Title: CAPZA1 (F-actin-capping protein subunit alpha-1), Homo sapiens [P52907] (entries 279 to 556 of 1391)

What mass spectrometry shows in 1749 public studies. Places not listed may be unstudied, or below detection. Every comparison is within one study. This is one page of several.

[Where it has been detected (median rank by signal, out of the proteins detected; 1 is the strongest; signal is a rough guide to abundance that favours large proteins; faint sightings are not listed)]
HT-29 cells [rank 460 of 7100 (6 studies, 260 to 1500)]
gingival fibroblasts (Homo sapiens with Human alphaherpesvirus 1) [rank 390 of 5200 (1 study)]
SK-MEL-239 cells [rank 370 of 4700 (1 study)]
22Rv1 cells [rank 390 of 5100 (9 studies, middle half 290 to 610)]
brown adipocytes [rank 300 of 3100 (1 study)]
JeKo-1 cells [rank 410 of 5500 (1 study)]
MIA PaCa-2 cells [rank 390 of 5100 (13 studies, middle half 320 to 530)]
RS4;11 cells [rank 420 of 5800 (1 study)]
3D bone model [rank 320 of 3300 (1 study)]
choroid plexus organoids [rank 440 of 6300 (1 study)]
Huh7 cells [rank 450 of 6500 (14 studies, middle half 310 to 670)]
cultured cancer cells [rank 510 of 8300 (1 study)]
Hs 766T cells [rank 270 of 2400 (2 studies, 240 to 310)]
stem cell-derived islets [rank 380 of 4700 (1 study)]
ACHN cells [rank 320 of 3400 (1 study)]
Huh7 cells (Homo sapiens with Poliovirus) [rank 240 of 1800 (1 study)]
iPSC-derived cardiomyocyte differentiation culture [rank 370 of 4400 (1 study)]
U2OS cells [rank 390 of 4800 (20 studies, middle half 300 to 470)]
UPMM2 cells [rank 300 of 3000 (1 study)]
HCT-15 cells [rank 430 of 5900 (2 studies, 230 to 630)]
neural progenitor cells [rank 420 of 5700 (5 studies, 230 to 710)]
K562 cells [rank 430 of 5900 (24 studies, middle half 260 to 560)]
SD-1 cells [rank 420 of 5700 (1 study)]
PSN1 cells [rank 530 of 8900 (1 study)]
SIG-M5 cells [rank 430 of 5800 (1 study)]
VL-17A cells [rank 440 of 6100 (1 study)]
Huh7 cells (Homo sapiens with Zika virus) [rank 240 of 1800 (1 study)]
JHOC-5 cells [rank 470 of 6900 (2 studies, 300 to 640)]
pancreatic β-like cell spheroids [rank 280 of 2400 (1 study)]
EOL-1 cells [rank 440 of 5900 (1 study)]
vagina (microbial community with Homo sapiens) [rank 130 of 520 (1 study)]
TIG-3 cells [rank 470 of 6700 (1 study)]
OCI-AML3 cells [rank 380 of 4300 (3 studies, 220 to 380)]
iPSC-derived astrocytes [rank 470 of 6800 (4 studies, 190 to 510)]
A2780 cells [rank 450 of 6100 (4 studies, 210 to 800)]
ACH-3P cells [rank 300 of 2600 (1 study)]
coronary artery endothelial cells [rank 360 of 3900 (4 studies, 130 to 880)]
head and neck squamous cell carcinoma tumor [rank 560 of 9200 (1 study)]
RD cells [rank 510 of 7700 (2 studies, 210 to 820)]
LS180 cells [rank 610 of 11000 (1 study)]
cerebral organoids [rank 430 of 5400 (9 studies, middle half 250 to 690)]
SET-2 cells [rank 450 of 5900 (1 study)]
SK-N-SH cells (Homo sapiens with West Nile virus) [rank 330 of 3200 (1 study)]
jejunal mucosa [rank 470 of 6400 (1 study)]
OMM2.5 cells [rank 340 of 3400 (1 study)]
ABC-1 cells [rank 340 of 3300 (1 study)]
medulla oblongata [rank 320 of 2900 (1 study)]
HepG2 cells [rank 460 of 6000 (20 studies, middle half 350 to 630)]
podocytes [rank 300 of 2700 (2 studies, 280 to 330)]
MOLT-4 cells [rank 440 of 5600 (2 studies, 430 to 450)]
MelJuSo cells [rank 420 of 5000 (2 studies, 300 to 540)]
epidermal keratinocytes [rank 320 of 2900 (3 studies, 230 to 530)]
NALM-6 cells [rank 540 of 8100 (1 study)]
H1688 cells [rank 280 of 2200 (1 study)]
H4 cells [rank 430 of 5100 (1 study)]
PLB-985 cells [rank 460 of 5900 (1 study)]
skeletal muscle myotubes [rank 350 of 3400 (2 studies, 260 to 430)]
HPAF-II cells [rank 310 of 2700 (3 studies, 240 to 320)]
urinary bladder [rank 330 of 3100 (2 studies, 230 to 440)]
H9 embryonic stem cells [rank 410 of 4600 (1 study)]
brainstem organoids [rank 330 of 3000 (1 study)]
MM6 cells [rank 460 of 5900 (1 study)]
NLF cells [rank 360 of 3600 (1 study)]
cytotrophoblast progenitor cells [rank 330 of 2900 (1 study)]
lung [rank 340 of 3100 (11 studies, middle half 260 to 510)]
A549-ACE2 cells (Homo sapiens with Severe acute respiratory syndrome coronavirus 2) [rank 460 of 5700 (3 studies, 410 to 2800)]
low-grade serous ovarian cancer cells [rank 350 of 3400 (1 study)]
placental villi [rank 350 of 3200 (1 study)]
endothelial colony forming cells [rank 560 of 8300 (1 study)]
colorectal cancer organoids [rank 410 of 4600 (4 studies, 370 to 1800)]
BE(2)-C cells [rank 450 of 5400 (2 studies, 410 to 490)]
SK-N-SH cells [rank 350 of 3300 (1 study)]
MRC-5 cells [rank 360 of 3500 (3 studies, 210 to 660)]
thoracic aorta [rank 510 of 6800 (1 study)]
induced pluripotent stem cells [rank 510 of 7000 (20 studies, middle half 420 to 640)]
ML-2 cells [rank 470 of 5800 (1 study)]
THP-1 macrophages (Homo sapiens with Vaccinia virus) [rank 520 of 7200 (1 study)]
SK-N-SH cells (Homo sapiens with Japanese encephalitis virus) [rank 350 of 3200 (1 study)]
jejunal enteroids [rank 510 of 6700 (1 study)]
iPSC-derived midbrain progenitor cells [rank 510 of 6700 (1 study)]
MM.1S cells [rank 470 of 5600 (8 studies, middle half 350 to 530)]
breast tumor [rank 380 of 3700 (8 studies, middle half 330 to 460)]
jejunal enterocytes [rank 490 of 6200 (1 study)]
HEK293T cells (Homo sapiens with Human immunodeficiency virus 2) [rank 180 of 820 (1 study)]
LS174T cells [rank 430 of 4700 (2 studies, 290 to 570)]
RKO cells [rank 470 of 5600 (8 studies, middle half 400 to 510)]
pluripotent stem cells [rank 470 of 5600 (1 study)]
HCT116 cells [rank 450 of 5100 (34 studies, middle half 360 to 600)]
HAP1 cells [rank 530 of 7000 (10 studies, middle half 340 to 1100)]
PC-3 cells [rank 450 of 5200 (9 studies, middle half 230 to 540)]
pancreatic duct-like organoids [rank 450 of 5200 (2 studies, 440 to 460)]
bladder cancer cell lines [rank 440 of 4900 (1 study)]
rectal cancer [rank 400 of 4000 (1 study)]
gingiva [rank 240 of 1400 (1 study)]
HPDE cells [rank 320 of 2500 (1 study)]
SU.86.86 cells [rank 560 of 7900 (1 study)]
Merkel cell carcinoma xenograft tumor (Homo sapiens with Mus musculus) [rank 660 of 11000 (1 study)]
HEK293T cells [rank 450 of 4900 (49 studies, middle half 320 to 670)]
placental villi (Homo sapiens with Zika virus) [rank 360 of 3200 (1 study)]
A431/CCKBR cells [rank 380 of 3500 (1 study)]
ME-1 cells [rank 480 of 5800 (1 study)]
RPMI-8226 cells [rank 440 of 4900 (3 studies, 440 to 490)]
mural thrombus [rank 270 of 1700 (1 study)]
glioma stem cells [rank 540 of 7000 (3 studies, 140 to 720)]
HFF-1 cells (Homo sapiens with Human betaherpesvirus 5) [rank 460 of 5100 (1 study)]
Tig120 fibroblasts [rank 380 of 3500 (1 study)]
lentoid bodies [rank 600 of 8700 (1 study)]
MCF10A cells [rank 380 of 3400 (11 studies, middle half 290 to 470)]
SW48 cells [rank 370 of 3400 (1 study)]
epidermis [rank 290 of 2100 (4 studies, 260 to 1200)]
A549-ACE2 cells [rank 490 of 5700 (3 studies, 420 to 2800)]
Caki-1 cells [rank 300 of 2200 (3 studies, 210 to 330)]
786-O cells [rank 280 of 1900 (2 studies, 240 to 320)]
gingival crevicular fluid [rank 190 of 880 (1 study)]
pancreatic stroma [rank 290 of 2000 (1 study)]
AC16 cells (Homo sapiens with Severe acute respiratory syndrome coronavirus 2) [rank 430 of 4400 (1 study)]
MCF7 cells [rank 430 of 4200 (37 studies, middle half 310 to 600)]
tear fluid and conjunctival cells [rank 220 of 1100 (1 study)]
olfactory neuroepithelial cells [rank 360 of 2900 (1 study)]
SUM159PT cells [rank 500 of 5600 (6 studies, 280 to 2300)]
infrarenal aorta [rank 320 of 2300 (1 study)]
T-REx-293 cells [rank 560 of 7100 (2 studies, 510 to 610)]
iPSC-derived cortical neurons [rank 490 of 5500 (2 studies, 430 to 560)]
MDA-MB-468 cells [rank 500 of 5600 (5 studies, 410 to 740)]
CFPAC-1 cells [rank 310 of 2200 (2 studies, 280 to 350)]
SQ20B cells [rank 380 of 3200 (1 study)]
RPE1 cells [rank 370 of 3000 (5 studies, 300 to 540)]
AGS cells [rank 490 of 5300 (3 studies, 420 to 570)]
exocrine pancreas [rank 520 of 5800 (2 studies, 340 to 690)]
ChiPS4 cells [rank 420 of 3900 (1 study)]
lung airway cells [rank 260 of 1500 (1 study)]
leukocytes [rank 200 of 880 (1 study)]
C1R cells [rank 320 of 2200 (1 study)]
SW480 cells [rank 550 of 6500 (9 studies, middle half 350 to 1200)]
ileum [rank 410 of 3500 (1 study)]
saliva [rank 190 of 790 (9 studies, middle half 160 to 240)]
SK-N-BE(2) cells [rank 550 of 6600 (2 studies, 440 to 670)]
HEK293T cells (Homo sapiens with Human immunodeficiency virus 1) [rank 190 of 800 (1 study)]
A549-ACE2 cells (Homo sapiens with Severe acute respiratory syndrome-related coronavirus) [rank 520 of 5700 (1 study)]
blastocyst [rank 520 of 5800 (1 study)]
mitral valve [rank 370 of 3000 (1 study)]
CHLA-266 cells [rank 360 of 2700 (1 study)]
Caki-2 cells [rank 310 of 2100 (2 studies, 300 to 330)]
bronchoalveolar lavage fluid [rank 300 of 1800 (5 studies, 200 to 320)]
SH-SY5Y cells [rank 580 of 7100 (16 studies, middle half 450 to 1000)]
sputum [rank 260 of 1400 (4 studies, 240 to 290)]
Panc 10.05 cells [rank 510 of 5500 (1 study)]
fibroblasts [rank 520 of 5700 (6 studies, 140 to 1300)]
aortic valve [rank 430 of 3800 (1 study)]
AsPC-1 cells [rank 440 of 4000 (3 studies, 390 to 580)]
iPSC-derived neural stem cells (Homo sapiens with Zika virus) [rank 270 of 1500 (1 study)]
liver sinusoidal endothelial cells [rank 580 of 6800 (1 study)]
midbrain organoids [rank 460 of 4400 (2 studies, 200 to 730)]
kidney organoids [rank 440 of 3800 (2 studies, 230 to 640)]
iPSC-derived midbrain dopaminergic neurons [rank 580 of 6800 (2 studies, 460 to 700)]
MDA-MB-436 cells [rank 280 of 1600 (1 study)]
OV231 cells [rank 600 of 7200 (1 study)]
HBEC3-KT cells [rank 480 of 4600 (1 study)]
OCI-Ly1 cells [rank 630 of 7900 (1 study)]
KURAMOCHI cells [rank 500 of 5100 (1 study)]
bone marrow [rank 440 of 3800 (2 studies, 280 to 600)]
pancreatic ductal adenocarcinoma xenograft (Homo sapiens with Mus musculus) [rank 380 of 2800 (1 study)]
iPSC-derived neural stem cells (Homo sapiens with Dengue virus) [rank 280 of 1500 (1 study)]
A673 cells [rank 550 of 5900 (2 studies, 430 to 670)]
HEK293 cells [rank 520 of 5300 (52 studies, middle half 380 to 720)]
NCI-H1650 cells [rank 410 of 3300 (1 study)]
anterior lens capsule [rank 530 of 5500 (1 study)]
hepatic stellate cells [rank 570 of 6400 (1 study)]
prostate [rank 360 of 2500 (5 studies, 110 to 520)]
VCaP cells [rank 570 of 6300 (2 studies, 460 to 670)]
bone marrow stromal cells [rank 380 of 2800 (2 studies, 300 to 460)]
DKFZ-BT40 cells [rank 540 of 5600 (1 study)]
tear fluid [rank 350 of 2400 (7 studies, 220 to 590)]
limbal epithelial stem cells [rank 460 of 4100 (1 study)]
sonicate fluid [rank 310 of 1900 (2 studies, 240 to 380)]
LUHMES cells [rank 500 of 4700 (2 studies, 420 to 570)]
honeycomb cyst airway [rank 430 of 3500 (1 study)]
BT-474 cells [rank 560 of 5800 (4 studies, 200 to 980)]
Expi293F cells [rank 430 of 3400 (1 study)]
breast [rank 480 of 4200 (4 studies, 240 to 760)]
SGBS preadipocytes [rank 380 of 2600 (1 study)]
SK-OV-3 cells [rank 460 of 3900 (5 studies, 230 to 860)]
LS1034 cells [rank 660 of 7900 (1 study)]
luminal progenitor cells [rank 570 of 5800 (1 study)]
UM-UC-3 cells [rank 480 of 4100 (2 studies, 460 to 500)]
CuFi-5 cells [rank 450 of 3700 (1 study)]
293T cells (Homo sapiens with Severe acute respiratory syndrome coronavirus 2) [rank 650 of 7600 (1 study)]
colon [rank 490 of 4300 (9 studies, middle half 450 to 620)]
NT2-D1 cells [rank 520 of 4800 (1 study)]
ovary [rank 450 of 3600 (2 studies, 390 to 510)]
seminal vesicle [rank 320 of 1800 (1 study)]
articular chondrocytes [rank 470 of 4000 (2 studies, 370 to 580)]
HFF-1 cells (Homo sapiens with Monkeypox virus) [rank 410 of 3000 (1 study)]
LNCaP cells [rank 530 of 5000 (8 studies, middle half 400 to 680)]
placenta [rank 300 of 1600 (3 studies, 260 to 370)]
MDA-MB-231 cells [rank 490 of 4100 (39 studies, middle half 330 to 760)]
double-positive cells [rank 570 of 5800 (1 study)]
BJ fibroblasts [rank 380 of 2500 (1 study)]
NB1 cells [rank 690 of 8300 (2 studies, 400 to 980)]
iPSC-derived neural stem cells [rank 290 of 1500 (1 study)]
WaGa cells (Homo sapiens with Merkel cell polyomavirus) [rank 490 of 4200 (1 study)]
iPSC-derived cardiac cells [rank 630 of 6800 (1 study)]
organotypic epidermis [rank 620 of 6700 (1 study)]
appendix [rank 340 of 2000 (1 study)]
substantia nigra [rank 430 of 3200 (4 studies, 300 to 980)]
intestine [rank 370 of 2400 (2 studies, 65 to 680)]
Capan-2 cells [rank 380 of 2400 (3 studies, 310 to 470)]
carotid artery [rank 360 of 2200 (1 study)]
bone marrow leukemic blasts [rank 360 of 2200 (1 study)]
KMS-34 cells [rank 530 of 4700 (1 study)]
bone marrow mesenchymal stromal cells [rank 540 of 4800 (2 studies, 410 to 670)]
Calu-3 cells (Homo sapiens with Severe acute respiratory syndrome coronavirus 2) [rank 670 of 7400 (4 studies, 300 to 1600)]
SW1710 cells [rank 390 of 2500 (1 study)]
H4 neuroglioma cells [rank 460 of 3500 (1 study)]
SK-N-SH cells (Homo sapiens with Severe acute respiratory syndrome coronavirus 2) [rank 530 of 4600 (1 study)]
urothelial tumor cells [rank 480 of 3700 (1 study)]
hepatic progenitor cells [rank 460 of 3400 (1 study)]
2-cell embryo [rank 610 of 6100 (1 study)]
NCI-H1975 cells [rank 580 of 5500 (2 studies, 560 to 600)]
MKL-1 cells (Homo sapiens with Merkel cell polyomavirus) [rank 490 of 3900 (1 study)]
Calu-3 cells [rank 690 of 7400 (2 studies, 440 to 940)]
HCC38 cells [rank 250 of 960 (1 study)]
tumor pericytes [rank 600 of 5600 (1 study)]
oral squamous cell carcinoma tissue [rank 330 of 1700 (1 study)]
OCI cells [rank 430 of 2900 (1 study)]
PNT1A cells [rank 590 of 5300 (1 study)]
SW1463 cells [rank 750 of 8600 (1 study)]
arterial media [rank 210 of 670 (1 study)]
visceral adipose tissue [rank 390 of 2300 (3 studies, 300 to 790)]
inner foreskin [rank 200 of 580 (1 study)]
metastatic tumor [rank 370 of 2100 (1 study)]
Ishikawa cells [rank 600 of 5400 (2 studies, 460 to 740)]
colorectal tumor [rank 520 of 4000 (5 studies, 180 to 930)]
differentiated neural progenitor cells [rank 630 of 5900 (1 study)]
SiHa cells (Homo sapiens with Human papillomavirus type 16) [rank 520 of 3900 (1 study)]
ascending colon [rank 390 of 2300 (1 study)]
NBL-S cells [rank 510 of 3900 (1 study)]
uterine fluid [rank 410 of 2400 (1 study)]
epithelium overlying fibroblastic foci [rank 420 of 2500 (1 study)]
brainstem [rank 530 of 4000 (1 study)]
germinal vesicle oocytes [rank 650 of 6000 (1 study)]
Huh7 cells (Homo sapiens with Dengue virus) [rank 360 of 1800 (1 study)]
skull [rank 540 of 4200 (2 studies, 320 to 770)]
neural stem cell spheroids [rank 430 of 2600 (1 study)]
diffuse intrinsic pontine glioma cells [rank 430 of 2600 (1 study)]
Patu-T cells [rank 440 of 2800 (1 study)]
glioblastoma [rank 490 of 3400 (8 studies, middle half 420 to 940)]
T47D cells [rank 550 of 4300 (8 studies, middle half 280 to 870)]
epiretinal membrane [rank 290 of 1200 (1 study)]
telencephalic organoids [rank 650 of 5900 (1 study)]
skin tumor [rank 500 of 3500 (2 studies, 120 to 890)]
EA.hy926 cells [rank 750 of 7900 (2 studies, 430 to 1100)]
MDA-MB-231-LM2 cells [rank 640 of 5600 (1 study)]
MRC-5 cells (Homo sapiens with Simian adenovirus Y25 with Severe acute respiratory syndrome coronavirus 2) [rank 650 of 5900 (1 study)]
thyroid gland [rank 540 of 4000 (3 studies, 280 to 580)]
endometrial stromal cells [rank 300 of 1300 (1 study)]
fibroblasts (Homo sapiens with Murine respirovirus) [rank 730 of 7300 (1 study)]
HaCaT cells [rank 410 of 2300 (10 studies, middle half 390 to 530)]
GP2d cells [rank 670 of 6200 (1 study)]
HFFF-TERT fibroblasts (Homo sapiens with human cytomegalovirus) [rank 650 of 5800 (1 study)]
cancer-associated fibroblasts [rank 700 of 6700 (2 studies, 260 to 1200)]
HepAD38 cells [rank 570 of 4400 (1 study)]
induced neurons [rank 660 of 5900 (5 studies, 300 to 1700)]
upper respiratory tract swabs (Homo sapiens with Severe acute respiratory syndrome coronavirus 2) [rank 300 of 1200 (1 study)]
esophagus [rank 450 of 2800 (6 studies, 86 to 750)]
TEX cells [rank 710 of 6800 (1 study)]
enteroids [rank 690 of 6300 (1 study)]
A549 cells [rank 680 of 6200 (31 studies, middle half 490 to 790)]
skeletal muscle organoids [rank 260 of 920 (1 study)]
proximal colon [rank 340 of 1600 (1 study)]
A549 cells (Homo sapiens with Influenza A virus) [rank 730 of 7100 (4 studies, 540 to 1100)]
distal colon [rank 340 of 1600 (1 study)]
lymph node [rank 390 of 2000 (1 study)]
iPSC-derived cardiomyocytes [rank 590 of 4600 (8 studies, middle half 490 to 620)]
SCC13 cells [rank 580 of 4400 (1 study)]
cardiac organoids [rank 630 of 5200 (2 studies, 390 to 880)]
gastric cancer cell lines [rank 760 of 7500 (1 study)]
PeTa cells [rank 530 of 3700 (1 study)]